CEP135 – Centrosomal protein of 135 kDa in Homo sapiens

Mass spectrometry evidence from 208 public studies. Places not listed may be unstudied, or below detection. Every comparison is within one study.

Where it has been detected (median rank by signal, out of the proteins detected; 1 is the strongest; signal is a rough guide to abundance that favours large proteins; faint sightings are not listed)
- MUTZ-3 cells | no. 310 of 4200 (1 study)
- vertebra bone marrow | no. 510 of 5400 (1 study)
- HEK293 Flp-In cells | no. 700 of 8400 (1 study)
- pelvis bone marrow | no. 860 of 5500 (1 study)
- RC-K8 cells | no. 1200 of 7800 (1 study)
- nasal epithelium ALI culture (Homo sapiens with Severe acute respiratory syndrome coronavirus 2) | no. 980 of 4300 (1 study)
- Flp-In T-REx 293 cells | no. 1400 of 8300 (1 study)
- nasal epithelium ALI culture | no. 1000 of 4300 (1 study)
- Merkel cell carcinoma xenograft tumor (Homo sapiens with Mus musculus) | no. 1600 of 11000 (1 study)
- decidua | no. 780 of 1900 (1 study)
- naive T cells | no. 1400 of 5400 (1 study)
- H441 cells | no. 1700 of 7600 (1 study)
- sperm | no. 1500 of 5000 (5 studies, 1200 to 3000)
- OCI-Ly1 cells | no. 2000 of 7900 (1 study)
- memory T cells | no. 1700 of 5500 (1 study)
- JeKo-1 cells | no. 1700 of 5500 (1 study)
- Flp-In 293 cells | no. 2200 of 7700 (1 study)
- bronchial epithelial cells | no. 1500 of 3700 (1 study)
- pelvis | no. 1900 of 5400 (1 study)
- SEM cells | no. 2400 of 8100 (1 study)
- MKL-1 cells (Homo sapiens with Merkel cell polyomavirus) | no. 1800 of 3900 (1 study)
- Burkitt lymphoma tumor | no. 2000 of 4900 (1 study)
- MO3.13 cells | no. 1300 of 2000 (1 study)
- GAMG cells | no. 2500 of 6600 (1 study)
- KBM-7 cells | no. 2800 of 7500 (1 study)
- skull bone marrow | no. 2100 of 4300 (1 study)
- cancer cell lines | no. 2800 of 7300 (1 study)
- iPSC-derived microglia | no. 2600 of 6500 (1 study)
- pleura | no. 2500 of 5500 (1 study)
- kidney organoids | no. 2200 of 4200 (1 study)
- pancreatic cancer cells | no. 2600 of 6300 (1 study)
- D283 Med cells | no. 3300 of 9600 (1 study)
- HEK293T cells (Homo sapiens with Severe acute respiratory syndrome coronavirus 2) | no. 2500 of 5200 (1 study)
- WaGa cells (Homo sapiens with Merkel cell polyomavirus) | no. 2200 of 4000 (1 study)
- LPS141 cells | no. 2900 of 6600 (1 study)
- bronchoalveolar lavage fluid | no. 2400 of 4600 (1 study)
- embryoid bodies | no. 3100 of 7200 (1 study)
- monocyte-derived mature dendritic cells (Homo sapiens with Human alphaherpesvirus 1) | no. 2300 of 3900 (1 study)
- THP-1 macrophages | no. 3100 of 7100 (1 study)
- K562 cells | no. 3200 of 7300 (7 studies, 2000 to 5000)
- hCMEC/D3 cells | no. 2100 of 3200 (1 study)
- LS180 cells | no. 3900 of 11000 (1 study)
- THP-1 macrophages (Homo sapiens with Vaccinia virus) | no. 3200 of 7200 (1 study)
- mesenchymal stem cells | no. 3000 of 6300 (1 study)
- iPSC-derived cardiomyocytes | no. 3600 of 8600 (2 studies, 3300 to 3900)
- MM.1S cells | no. 3600 of 8300 (1 study)
- RKO cells | no. 3300 of 7100 (4 studies, 2000 to 4500)
- U2OS cells | no. 3400 of 7600 (7 studies, 1200 to 5800)
- monocyte-derived mature dendritic cells (Homo sapiens with Human alphaherpesvirus 2) | no. 2500 of 3900 (1 study)
- Jurkat cells | no. 3400 of 7500 (7 studies, 1300 to 5900)
- peripheral blood mononuclear cells | no. 3200 of 6300 (3 studies, 2100 to 4200)
- SK-MEL-28 cells | no. 4200 of 11000 (1 study)
- monocyte-derived mature dendritic cells | no. 2500 of 3800 (1 study)
- SKOV3-IP1 cells | no. 3200 of 6300 (1 study)
- SK-MEL-2 cells | no. 3400 of 6600 (1 study)
- foreskin fibroblasts | no. 3600 of 7200 (1 study)
- HEK293 cells | no. 3600 of 7100 (13 studies, middle half 3000 to 4600)
- CD34+ hematopoietic stem/progenitor cells | no. 3600 of 7000 (1 study)
- SUM159PT cells | no. 3600 of 7200 (1 study)
- A549 cells | no. 3500 of 6800 (6 studies, 3000 to 5000)
- HAP1 cells | no. 3700 of 7600 (5 studies, 2300 to 4900)
- T-ALL cells | no. 3800 of 7500 (1 study)
- CD4+CCR6+ T cells | no. 3100 of 5000 (1 study)
- Ramos cells | no. 3600 of 6700 (2 studies, 3200 to 4100)
- giant cell tumor of bone cells | no. 3800 of 7000 (1 study)
- T cells | no. 3300 of 5400 (1 study)
- medulloblastoma | no. 4100 of 8200 (1 study)
- A549 cells (Homo sapiens with Influenza A virus) | no. 4100 of 8600 (1 study)
- osteoblasts | no. 3800 of 7100 (1 study)
- medulloblastoma tumor | no. 4100 of 8300 (1 study)
- A2780 cells | no. 3900 of 7300 (1 study)
- ARPE-19 cells | no. 4100 of 8300 (1 study)
- blood neutrophils | no. 3200 of 5000 (1 study)
- T2 cells | no. 3200 of 4700 (1 study)
- MDA-MB-231 cells | no. 4500 of 9300 (5 studies, 2800 to 6300)
- SNU-C5 cells (Homo sapiens with Escherichia coli) | no. 4400 of 9100 (1 study)
- 1321N1 cells | no. 4900 of 11000 (1 study)
- bone marrow mesenchymal stem cells | no. 4000 of 7100 (1 study)
- induced pluripotent stem cells | no. 4200 of 7900 (6 studies, 1800 to 5600)
- MDA-MB-468 cells | no. 5000 of 11000 (1 study)
- A549 cells (Homo sapiens with Simian adenovirus Y25 with Severe acute respiratory syndrome coronavirus 2) | no. 3800 of 6400 (1 study)
- SNU-C5 cells | no. 4300 of 8000 (1 study)
- HEK293T cells | no. 4100 of 7400 (15 studies, middle half 2800 to 5000)
- prostate cancer cells | no. 4700 of 9600 (1 study)
- CD4+ T cells | no. 4200 of 7700 (2 studies, 3300 to 5200)
- NCI-H2030 cells | no. 3800 of 6200 (1 study)
- A375 cells | no. 4300 of 7900 (2 studies, 3300 to 5400)
- AsPC-1 cells | no. 4000 of 6700 (1 study)
- OVCAR-8 cells | no. 4000 of 6600 (1 study)
- urothelial cells (Homo sapiens with BK polyomavirus) | no. 4300 of 7500 (1 study)
- kidney | no. 4000 of 6400 (1 study)
- SH-SY5Y cells | no. 4900 of 9400 (5 studies, 4700 to 5600)
- LP-1 cells | no. 4500 of 8100 (1 study)
- NALM-6 cells | no. 4600 of 8100 (1 study)
- proximal tubular epithelial cells | no. 4000 of 6400 (1 study)
- embryonic stem cells | no. 4900 of 9300 (2 studies, 3900 to 5900)
- renal proximal tubular epithelial cells | no. 4400 of 7500 (1 study)
- TIG-3 cells | no. 4100 of 6700 (1 study)
- OPM-2 cells | no. 4600 of 8100 (1 study)
- renal proximal tubular epithelial cells (Homo sapiens with BK polyomavirus) | no. 4400 of 7500 (1 study)
- AML cells | no. 3900 of 5800 (2 studies, 3800 to 4000)
- peripheral blood leukemia cells | no. 3800 of 5500 (1 study)
- urothelial cells | no. 4500 of 7500 (1 study)
- Huh7 cells | no. 5300 of 10000 (2 studies, 4300 to 6400)
- monocyte-derived macrophages | no. 4000 of 5800 (1 study)
- HCT116 cells | no. 4800 of 8400 (4 studies, 2300 to 5300)
- fibroblasts (Homo sapiens with Murine respirovirus) | no. 4500 of 7300 (1 study)
- fibroblasts | no. 4600 of 7300 (1 study)
- osteosarcoma cells | no. 4500 of 7100 (1 study)
- MEL202 R625G-DEG cells | no. 4800 of 7900 (1 study)
- skin tumor | no. 4300 of 6500 (1 study)
- 1BR3-hTERT cells | no. 4600 of 7400 (1 study)
- TEX cells | no. 4400 of 6800 (1 study)
- SW1990 cells | no. 4500 of 7000 (1 study)
- colon cancer cells | no. 4300 of 6100 (1 study)
- A549-ACE2 cells (Homo sapiens with Severe acute respiratory syndrome coronavirus 2) | no. 4400 of 6300 (1 study)
- MAST109 cells | no. 5200 of 8700 (1 study)
- lentoid bodies | no. 5200 of 8700 (1 study)
- 22Rv1 cells | no. 4800 of 7300 (1 study)
- Mast97 cells | no. 5200 of 8700 (1 study)
- cerebral organoids | no. 4900 of 7800 (1 study)
- LNCaP AI cells | no. 4600 of 6700 (1 study)
- DLD-1 cells | no. 5400 of 9300 (2 studies, 5000 to 5800)
- cardiac organoids | no. 4600 of 6600 (1 study)
- T-REx-293 cells | no. 5300 of 8900 (1 study)
- HT-1080 cells | no. 5300 of 8500 (2 studies, 5100 to 5400)
- trophectoderm-like cells | no. 5300 of 8600 (1 study)
- articular chondrocytes | no. 4900 of 7200 (1 study)
- hESC-derived organoids | no. 4900 of 7200 (1 study)
- HMy2.C1R cells | no. 5000 of 7700 (1 study)
- pancreatic tumor | no. 5000 of 7600 (1 study)
- U937 cells | no. 5000 of 7300 (1 study)
- 293T cells | no. 5100 of 7600 (1 study)
- 293T cells (Homo sapiens with Severe acute respiratory syndrome coronavirus 2) | no. 5100 of 7600 (1 study)
- MD55A3 cells | no. 5200 of 7700 (1 study)
- KCNR cells | no. 5600 of 8700 (1 study)
- MCF7 and T47D cells | no. 5200 of 7400 (1 study)
- A431 cells | no. 5400 of 7900 (1 study)
- kidney tubular epithelial cells | no. 5900 of 9200 (1 study)
- NCI-H929 cells | no. 5700 of 8500 (1 study)
- IMR-90 cells | no. 5900 of 8800 (1 study)
- SK-MEL-147 cells | no. 5600 of 8000 (1 study)
- PC-3 cells | no. 5900 of 9000 (1 study)
- mobilized peripheral blood CD34+ cells | no. 5800 of 8300 (1 study)
- lymphoma cell lines | no. 6100 of 9100 (1 study)
- JJN-3 cells | no. 5900 of 8400 (1 study)

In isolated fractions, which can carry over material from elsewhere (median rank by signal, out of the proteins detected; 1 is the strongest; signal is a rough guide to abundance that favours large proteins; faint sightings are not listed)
- KE-37 cells, centrosomes | no. 18 of 3000 (1 study)
- U2OS cells, SDS-insoluble fraction | no. 130 of 1000 (1 study)
- HEK293T cells, REEP5-positive ER membrane vesicles | no. 550 of 3700 (1 study)
- HEK293T cells, SEC61b-positive ER membrane vesicles | no. 400 of 1700 (1 study)
- MDA-MB-231 cells, mitochondria | no. 610 of 2100 (1 study)
- HEK293T cells, microsomes | no. 1200 of 6400 (1 study)

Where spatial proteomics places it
- centrosome | HEK293 cells
- mitochondrion (UniProt gives cytoplasm and cytoskeleton) | NCI-H2009 cells
- nucleus (UniProt gives cytoplasm and cytoskeleton) | iNeurons

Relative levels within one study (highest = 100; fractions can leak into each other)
- CAL-51 cells 100, HCC1143 cells 61, HCC38 cells 49, MDA-MB-157 cells 47, down to HCC1419 cells 34
- HEK293T cells 100, Jurkat cells 75, CAL-33 cells 51, SK-N-AS cells 47
- pelvis 100, vertebra 28
- fractions of HEK293T cells: REEP5-positive ER membrane vesicles 100, microsomes 48, whole 34
- fractions of HEK293T cells: SEC61b-positive ER membrane vesicles 100, microsomes 30, whole 17

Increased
- FBL knockdown vs scrambled control, 48 h, in cultured human cells: 1.3-fold (n=3)
- FBL knockdown vs scrambled control, 96 h, in cultured human cells: 1.4-fold (n=3)
- BRG1 knockout after 8 months vs early time point, in human HCT116 colorectal cancer cells: 1.3-fold (n=2)
- iPSC 201B7 vs parental dermal fibroblasts, in human induced pluripotent stem cells 201B7 vs human dermal fibroblasts HDF1388 in culture: quantified only in iPSC (n=3)
- lesional vs non-lesional skin of psoriasis patients, in laser-microdissected inner epidermis (excluding stratum corneum) of human skin biopsies: 1.6-fold (n=8)
- IFNγ plus LPS (48 h) vs untreated, in macrophages differentiated from human induced pluripotent stem cells: quantified only in M1 IFNγ+LPS (n=3)
- IFNγ plus LPS vs IL-4 (48 h), in macrophages differentiated from human induced pluripotent stem cells: quantified only in M1 IFNγ+LPS (n=3)
- day 7 of neuronal differentiation vs undifferentiated iPSCs, in human KOLF2.1J iPSCs differentiated into neurons in culture: 1.9-fold (n=5)
- chronic BRAF-inhibitor resistant vs parental, both DMSO-treated, in human K029A melanoma cells: 2.1-fold (n=3)
- 100 nM CG-428 (2 h) vs DMSO, in human KM-12 colorectal cancer cells: 1.9-fold (n=3)

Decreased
- 6 Gy irradiation (48 h) vs untreated, in PBRM1 knockout cells, in human 1BR3-hTERT immortalized fibroblasts: 1.7-fold (n=2)
- riboflavin-deficient vs 1 µM riboflavin medium, 144 h, in human A375 melanoma cells: quantified only in riboflavin 144 h (n=5)
- EBV infection (2 days) vs uninfected, in primary B cells isolated from human peripheral blood and cultured: 1.6-fold (n=3)
- EBV infection (4 days) vs uninfected, in primary B cells isolated from human peripheral blood and cultured: 2.9-fold (n=3)
- EBV infection (7 days) vs uninfected, in primary B cells isolated from human peripheral blood and cultured: 3.1-fold (n=3)
- EBV infection (14 days) vs uninfected, in primary B cells isolated from human peripheral blood and cultured: 3.1-fold (n=3)
- EBV infection (28 days) vs uninfected, in primary B cells isolated from human peripheral blood and cultured: 3.3-fold (n=3)
- covalent PIN1 inhibitor CL41 vs DMSO, in cultured human cells: 1.6-fold (n=2)
- covalent PIN1 inhibitor CL71 vs DMSO, in cultured human cells: 1.6-fold (n=2)
- STIL vs FOXJ1-negative epithelium, in laser-microdissected epithelial cells from human fallopian tube lesions and high-grade serous carcinoma: 1.8-fold (n=8)
- invasive carcinoma vs FOXJ1-negative epithelium, in laser-microdissected epithelial cells from human fallopian tube lesions and high-grade serous carcinoma: 2.6-fold (n=6)
- PHD2 and GSTP1 double knockout vs control, in human HT29 colorectal cancer cells: 2.2-fold (n=3)
- Inflachromene (5 days) vs untreated, in proliferative early-passage human IMR90 lung fibroblasts: quantified only in untreated (n=3)
- DMAG-17 (3 days) vs untreated, in proliferative early-passage human IMR90 lung fibroblasts: 1.6-fold (n=3)
- Ngn2-induced neurons (18 days) vs hiPSCs, in human hiPSC-derived Ngn2-induced neurons vs human hiPSCs: 6-fold (n=2)
- day 2 vs day 0 of neuronal differentiation, in H9 human embryonic stem cells differentiating into induced neurons by NGN2 induction: 1.5-fold (n=2)
- day 4 vs day 0 of neuronal differentiation, in H9 human embryonic stem cells differentiating into induced neurons by NGN2 induction: 1.8-fold (n=2)
- day 6 vs day 0 of neuronal differentiation, in H9 human embryonic stem cells differentiating into induced neurons by NGN2 induction: 1.6-fold (n=2)
- day 8 vs day 0 of neuronal differentiation, in H9 human embryonic stem cells differentiating into induced neurons by NGN2 induction: 2-fold (n=2); this study has 2 more such comparisons
- day 7 of neuronal induction vs undifferentiated iPSCs, in human iPSC-derived cells carrying doxycycline-inducible NGN2, cultured feeder-free: quantified only in iPSC (n=3)
- day 14 of neuronal induction vs undifferentiated iPSCs, in human iPSC-derived cells carrying doxycycline-inducible NGN2, cultured feeder-free: 1.9-fold (n=3)
- day 60 vs day 5 of maturation, wild type, in human iPSC-derived cardiomyocytes: quantified only in WT day 5 (n=3)
- day 60 vs day 5 of maturation, cTnC D65A mutant, in human iPSC-derived cardiomyocytes: quantified only in D65A day 5 (n=3)
- day 17 of differentiation vs day 0, in human induced pluripotent stem cells differentiated into keratinocytes in culture: 2.1-fold (n=5)
- day 1 vs day 0 of doxycycline-induced NGN3 differentiation, in human NGN3-inducible iPSC-derived neurons (NGN3m line) differentiated in culture: quantified only in Day 0 (n=3)
- day 3 vs day 0 of doxycycline-induced NGN3 differentiation, in human NGN3-inducible iPSC-derived neurons (NGN3m line) differentiated in culture: quantified only in Day 0 (n=3)
- day 5 vs day 0 of doxycycline-induced NGN3 differentiation, in human NGN3-inducible iPSC-derived neurons (NGN3m line) differentiated in culture: quantified only in Day 0 (n=3)
- pitavastatin (24 h) vs DMSO, in BRAF-inhibitor resistant cells, in human K029A melanoma cells: 1.4-fold (n=3)
- MYLIP knockdown vs non-targeting control, in lysosomes isolated by Lyso-IP from human K562 CRISPRi cells (total lysosomal extract): 1.5-fold (n=3)
- ATP6V1E1 knockdown vs non-targeting control, in lysosomes isolated by Lyso-IP from human K562 CRISPRi cells (total lysosomal extract): 2.1-fold (n=3)
- day 34 vs day 22 of differentiation, in kidney organoids differentiated from human induced pluripotent stem cells: 3.3-fold (n=3)
- palbociclib (7 days) vs DMSO, in serum-containing medium, in human MDA-MB-231 breast cancer cells: 1.8-fold (n=2)
- palbociclib (7 days) vs DMSO, serum-free medium for the last 24 h, in human MDA-MB-231 breast cancer cells: 1.6-fold (n=3)
- WEHI-092 (10 µM, 24 h) vs DMSO, in human MDA-MB-231 breast cancer cells: 1.6-fold (n=5)
- WEHI-092 (6 h) vs DMSO, in human MDA-MB-231 breast cancer cells: 1.6-fold (n=5)
- WEHI-092 (24 h) vs DMSO, in human MDA-MB-231 breast cancer cells: 1.6-fold (n=5)
- doxycycline-induced CDS2 knockout vs DMSO vehicle, in human OMM2.5 uveal melanoma cells expressing Cas9 with a doxycycline-inducible CDS2 sgRNA: 1.5-fold (n=3)
- RMC-7977 (168 h) vs DMSO, in human PANC-1 pancreatic cancer cells: 2-fold (n=3)
- 5 uM brequinar (24 h) vs DMSO, in human PaTu-8988T pancreatic cancer cells: 1.5-fold (n=3)
- compound T (48 h) vs DMSO, in human PC3 cells: 1.7-fold (n=3)
- day 18 vs day 0 of neuronal induction, 2D culture, in human ReNcell neural stem cells differentiated into neurons: 1.4-fold (n=2)
- CTCF degradation by IAA (48 h) vs untreated, in human SEM B-cell acute lymphoblastic leukemia cells carrying an auxin-inducible degron on CTCF: 1.3-fold (n=3)
- differentiation for 10 days vs undifferentiated, wild type, in human SH-SY5Y neuroblastoma cells: 2.6-fold (n=3)
- temozolomide for 10 days vs untreated, in human U251 glioblastoma cells under continuous temozolomide treatment: 1.5-fold (n=5)
- Nutlin-3a (24 h) vs DMSO, in RFX7 knock-out cells, in human U2OS osteosarcoma cells: 1.6-fold (n=10)

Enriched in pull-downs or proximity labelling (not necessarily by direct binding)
- EGFP-MAST1 truncation mast27 pull-down vs EGFP alone, in GFP-Trap pull-downs from human HEK293 cells overexpressing EGFP-tagged constructs: 8.5-fold (n=3)
- EGFP-MAST1 truncation mast116 pull-down vs EGFP alone, in GFP-Trap pull-downs from human HEK293 cells overexpressing EGFP-tagged constructs: 15-fold (n=3)
- EGFP-MAST1 truncation mast168 pull-down vs EGFP alone, in GFP-Trap pull-downs from human HEK293 cells overexpressing EGFP-tagged constructs: 14-fold (n=3)
- organic solvent extraction followed by Ti4+-IMAC capture vs total cell lysate, in human 293T cells: quantified only in Ti4+-IMAC capture (n=3)
- CCDC88A-ALK pull-down vs empty vector pull-down, in affinity purifications from immortalized normal human astrocytes: 4.5-fold (n=3)
- PPP1CB-ALK pull-down vs empty vector pull-down, in affinity purifications from immortalized normal human astrocytes: 3.3-fold (n=3)
- CDK5RAP2 pull-down vs no-antibody control, in centrosome-bait immunoprecipitates from iPSC-derived human neurons (day 40): quantified only in CDK5RAP2 (n=4)
- MFN2 pull-down vs IgG control pull-down, in wild-type cells, in anti-MFN2 immunoprecipitations from human MShef11 embryonic stem cells vs anti-IgG control immunoprecipitations from human MShef11 embryonic stem cells: quantified only in WT MFN2 IP (n=3)
- HA-AURORA A pull-down vs empty vector control, both with RNase treatment, in anti-HA immunoprecipitates from thymidine-synchronized S-phase human MV4-11 cells: quantified only in AURKA bait +RNase (n=2)

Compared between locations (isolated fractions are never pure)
- FOXJ1-positive vs FOXJ1-negative epithelium, in laser-microdissected epithelial cells from human fallopian tube lesions and high-grade serous carcinoma: 3.1-fold higher (n=25)
- microsomes vs cell lysate, in human HEK293T cells expressing cleavable epitope-tagged REEP5: 1.3-fold higher (n=3)
- microsomes vs cell lysate, in human HEK293T cells expressing cleavable epitope-tagged SEC61b: 1.7-fold higher (n=3)
- skull vs pelvis, in Homo sapiens: 2.5-fold lower (n=15)

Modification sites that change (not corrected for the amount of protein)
- S1126 phosphorylation (Q66GS9): 10% serum (10 min) vs untreated, in human DLD-1 cells: 2.5-fold lower (n=4)
- S1132 phosphorylation (Q66GS9): monkeypox virus infection (12 h) vs mock, in human foreskin fibroblast HFF-1 cells: 2.4-fold higher (n=5)
- S253 phosphorylation (Q66GS9): 30 min anti-IgM stimulation vs unstimulated, both with DMSO solvent, in human BL-2 Burkitt lymphoma cells: 1.6-fold higher (n=2)
- S356 phosphorylation (Q66GS9): 30 min anti-IgM stimulation vs unstimulated, both with DMSO solvent, in human BL-2 Burkitt lymphoma cells: 2.2-fold higher (n=2)
- S356 phosphorylation (Q66GS9): 10% serum (10 min) vs untreated, in human DLD-1 cells: 2.8-fold higher (n=4)
- S356 phosphorylation (Q66GS9): additional 10% serum (10 min) vs untreated, in human SU-DHL-4 cells: 3.7-fold higher (n=4)
- S439 phosphorylation (Q66GS9): GLP-1 (100 nM) vs buffer with 10 mM glucose, in human pancreatic islets from an organ donor: 3.2-fold lower (n=4)